ANOS1 – Anosmin-1 in Homo sapiens

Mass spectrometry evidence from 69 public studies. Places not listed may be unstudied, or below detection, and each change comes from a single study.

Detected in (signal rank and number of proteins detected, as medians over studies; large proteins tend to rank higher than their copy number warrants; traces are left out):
* nucleus pulposus [no. 190 of 830 (1 study)]
* NP/inner annulus fibrosus [no. 210 of 990 (1 study)]
* inner annulus fibrosus [no. 240 of 970 (1 study)]
* articular cartilage [no. 660 of 3800 (2 studies, 190 to 1100)]
* outer annulus fibrosus [no. 500 of 1500 (1 study)]
* Huh7 cells (Homo sapiens with Poliovirus) [no. 850 of 1800 (1 study)]
* Huh7 cells (Homo sapiens with Dengue virus) [no. 900 of 1800 (1 study)]
* midbrain organoids [no. 1700 of 6300 (1 study)]
* Huh7 cells (Homo sapiens with Zika virus) [no. 940 of 1800 (1 study)]
* iPSC-derived astrocytes [no. 1900 of 6100 (2 studies, 1500 to 2300)]
* 3D bone model [no. 1500 of 3300 (1 study)]
* embryonic stem cells [no. 2400 of 8000 (4 studies, 1400 to 4800)]
* retinal pigment epithelium [no. 2300 of 7100 (1 study)]
* embryoid bodies [no. 2800 of 9500 (1 study)]
* induced pluripotent stem cells [no. 2500 of 7700 (9 studies, middle half 2200 to 3100)]
* 22Rv1 cells [no. 2900 of 7300 (1 study)]
* aortic valve [no. 2100 of 3800 (1 study)]
* skeletal muscle [no. 2400 of 4700 (3 studies, 2100 to 3100)]
* stem cell-derived cerebral organoids [no. 2700 of 5600 (1 study)]
* iPSC-derived cardiomyocyte differentiation culture [no. 2500 of 4400 (1 study)]
* microglia [no. 3500 of 7200 (1 study)]
* sperm [no. 2800 of 4500 (4 studies, 980 to 3300)]
* germinal vesicle oocytes [no. 3300 of 6000 (1 study)]
* iPSC-derived cardiomyocytes [no. 4500 of 11000 (1 study)]
* ARPE-19 cells [no. 4100 of 8300 (1 study)]
* carotid atherosclerotic plaque [no. 3000 of 4400 (1 study)]
* iPSC-derived cardiac cells [no. 3800 of 6800 (1 study)]
* induced hepatocytes [no. 3600 of 5900 (1 study)]
* NCI-H660 cells [no. 4600 of 9500 (1 study)]
* foreskin fibroblasts [no. 4600 of 9000 (1 study)]
* thoracic aorta [no. 4000 of 6800 (1 study)]
* cerebral organoids [no. 4200 of 6600 (2 studies, 3200 to 5200)]
* valve interstitial cells [no. 4700 of 7600 (1 study)]
* ovarian tumor [no. 5000 of 7300 (1 study)]
* HEK293 cells [no. 5000 of 7200 (1 study)]
* MDA-MB-231 cells [no. 5800 of 9500 (2 studies, 5200 to 6500)]

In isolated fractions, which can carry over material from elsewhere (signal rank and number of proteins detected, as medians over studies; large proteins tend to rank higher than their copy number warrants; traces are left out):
* keratinocytes, culture medium [no. 200 of 1200 (1 study)]
* iPSC-derived astrocytes, culture medium [no. 550 of 3100 (1 study)]
* HEK293 cells, exported nanoparticle-condensate complexes [no. 560 of 2500 (1 study)]
* MDA-MB-231 cells, culture medium [no. 880 of 3000 (1 study)]
* LAPC-4 cells, extracellular vesicles [no. 1300 of 5600 (1 study)]

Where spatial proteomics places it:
* nucleus (UniProt gives cell membrane and secreted) [NCI-H1975 cells]

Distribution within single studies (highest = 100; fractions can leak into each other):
* induced pluripotent stem cells 100, embryoid bodies 17, foreskin fibroblasts 5
* embryonic stem cells 100, embryoid bodies 35, foreskin fibroblasts 25
* embryonic stem cells 100, foreskin fibroblasts 52, embryoid bodies 40
* fractions of MDA-MB-231 cells: small extracellular vesicles 100, motile vesicles 15, blebbisomes 9

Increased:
* term vs second trimester gestation, in extracellular vesicles isolated from human amniotic fluid: 5.7x (n=6)
* LPS (24 h) vs untreated, in differentiated polarized monolayers of human ARPE-19 cells: 1.4x (n=3)
* 14 days of differentiation (PBS) vs undifferentiated, in human neural stem cells differentiated in culture for 14 days vs human neural stem cells in culture: 1.7x (n=3)
* ATTR amyloidosis vs AL amyloidosis, in formalin-fixed paraffin-embedded endomyocardial biopsies from human heart: 2.1x (n=28)
* iPSC 201B7 vs parental dermal fibroblasts, in human induced pluripotent stem cells 201B7 vs human dermal fibroblasts HDF1388 in culture: quantified only in iPSC (n=3)
* pro-fibrotic conditions (no bFGF, higher seeding density) vs control (bFGF), in decellularized extracellular matrix deposited by iPSC-derived cardiac fibroblasts: 3.7x (n=3)
* day 7 of differentiation vs day 0 iPSCs, in human Ff-I01 iPSCs differentiated into hepatocyte-like cells in 2D culture: 1.8x (n=3)
* day 11 of differentiation vs day 0 iPSCs, in human Ff-I01 iPSCs differentiated into hepatocyte-like cells in 2D culture: 1.8x (n=3)
* day 13 of differentiation vs day 0 iPSCs, in human Ff-I01 iPSCs differentiated into hepatocyte-like cells in 2D culture: 2.4x (n=3)
* day 21 of differentiation vs day 0 iPSCs, in human Ff-I01 iPSCs differentiated into hepatocyte-like cells in 2D culture: 1.9x (n=3)
* day 3 vs day 0 of neuronal induction, 2D culture, in human ReNcell neural stem cells differentiated into neurons: 3.2x (n=2)
* day 8 vs day 0 of neuronal induction, 2D culture, in human ReNcell neural stem cells differentiated into neurons: 5.3x (n=2)
* day 18 vs day 0 of neuronal induction, 2D culture, in human ReNcell neural stem cells differentiated into neurons: 4.6x (n=2)
* day 3 vs day 0 of neuronal induction, 3D culture, in human ReNcell neural stem cells differentiated into neurons: 4.8x (n=2); this study has 2 more such comparisons

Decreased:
* nsp15 H235A EndoU mutant vs wild-type SARS-CoV-2 (72 h), in human stem cell-derived lung alveolar type II epithelial cells: 1.9x (n=3)
* nsp15 K290A EndoU mutant vs wild-type SARS-CoV-2 (72 h), in human stem cell-derived lung alveolar type II epithelial cells: 1.8x (n=3)
* Torin plus ATR inhibitor vs Torin alone, in cultured human cells (FamC set): 1.4x (n=4)
* STM METTL3 inhibitor vs DMSO, in secreted proteins in conditioned medium of cultured human cells: 2.6x (n=4)
* STM METTL3 inhibitor vs DMSO, in cultured human cells: 1.5x (n=4)
* embryoid bodies vs iPSCs, in embryoid bodies differentiated from human hi12 iPSCs vs human hi12 induced pluripotent stem cells: 5.9x (n=3)
* embryoid body differentiation vs undifferentiated stem cells, in embryoid bodies differentiated from human H9 embryonic stem cells vs human H9 embryonic stem cells: 2.9x (n=3)
* embryoid body differentiation vs undifferentiated stem cells, in embryoid bodies differentiated from human HS980 embryonic stem cells vs human HS980 embryonic stem cells: 2.6x (n=3)
* COX6B1 knockout vs wild type, in human HEK293 cells: 2.1x (n=3)
* ATP5F1B knockout vs wild type, in human HEK293 cells: 2.4x (n=3)
* SDHA knockout vs control, in human HEK293 cells: 2.5x (n=3)
* hypoxia (1% O2, 1 week) vs normoxia (21% O2), in human HEK293 wild-type cells: 2.8x (n=3)
* doxycycline-induced SPG7 E409Q vs uninduced (DMSO), in human HEK cells with inducible His-tagged SPG7: 1.7x (n=5)
* day 1 vs day 0 of neuronal differentiation, in H9 human embryonic stem cells differentiating into induced neurons by NGN2 induction: 7.4x (n=2)
* day 2 vs day 0 of neuronal differentiation, in H9 human embryonic stem cells differentiating into induced neurons by NGN2 induction: 29x (n=2)
* day 4 vs day 0 of neuronal differentiation, in H9 human embryonic stem cells differentiating into induced neurons by NGN2 induction: 95x (n=2)
* day 6 vs day 0 of neuronal differentiation, in H9 human embryonic stem cells differentiating into induced neurons by NGN2 induction: 120x (n=2); this study has 3 more such comparisons
* day 7 of neuronal induction vs undifferentiated iPSCs, in human iPSC-derived cells carrying doxycycline-inducible NGN2, cultured feeder-free: quantified only in iPSC (n=3)
* day 17 of differentiation vs day 0, in human induced pluripotent stem cells differentiated into keratinocytes in culture: 2.4x (n=5)
* day 3 of neuronal differentiation vs undifferentiated iPSCs, in human KOLF2.1J iPSCs differentiated into neurons in culture: 18x (n=5)
* day 7 of neuronal differentiation vs undifferentiated iPSCs, in human KOLF2.1J iPSCs differentiated into neurons in culture: 9.2x (n=5)
* day 10 of neuronal differentiation vs undifferentiated iPSCs, in human KOLF2.1J iPSCs differentiated into neurons in culture: 6.3x (n=5)
* day 14 of neuronal differentiation vs undifferentiated iPSCs, in human KOLF2.1J iPSCs differentiated into neurons in culture: 3.8x (n=5); this study has 2 more such comparisons
* E6 medium (no FGF2 or TGFβ, 48 h) vs E8 medium, in conditioned culture medium of human Man-13 embryonic stem cells: 2.7x (n=4)
* MEK inhibitor (72 h) vs DMSO, in human high-grade serous ovarian cancer cells: quantified only in DMSO (n=3)
* 12 h after enzymatic dissociation vs undissociated monolayer, in human induced pluripotent stem cell-derived retinal pigment epithelium monolayers: 2.2x (n=3)
* 48 h after enzymatic dissociation vs undissociated monolayer, in human induced pluripotent stem cell-derived retinal pigment epithelium monolayers: 2.1x (n=3)
* 4 days vs 0 min of differentiation, in human pluripotent stem cells differentiating into cerebral organoids: 1.5x (n=4)
* 8 days vs 0 min of differentiation, in human pluripotent stem cells differentiating into cerebral organoids: 1.4x (n=4)

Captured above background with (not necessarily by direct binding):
* ADAR1 p110 wild-type bait vs GFP control bait, no interferon, in tagged-bait pull-downs from human Flp-In T-REx 293 cells: quantified only in p110 WT untreated (n=3)
* ADAR1 p110 wild-type bait vs GFP control bait, interferon treated, in tagged-bait pull-downs from human Flp-In T-REx 293 cells: quantified only in p110 WT IFN (n=3)
* ADAR1 p150 wild-type bait vs GFP control bait, interferon treated, in tagged-bait pull-downs from human Flp-In T-REx 293 cells: quantified only in p150 WT IFN (n=3)

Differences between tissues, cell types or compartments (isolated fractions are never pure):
* fibroblasts vs iPSCs, in Homo sapiens: 22x lower (n=3)
* foreskin fibroblasts vs H9 embryonic stem cells, in Homo sapiens: 4x lower (n=3)
* foreskin fibroblasts vs HS980 embryonic stem cells, in Homo sapiens: 1.9x lower (n=3)
* MoVes vs small EVs, in extracellular vesicles from human MDA-MB-231 breast cancer cells: 6.5x lower (n=3)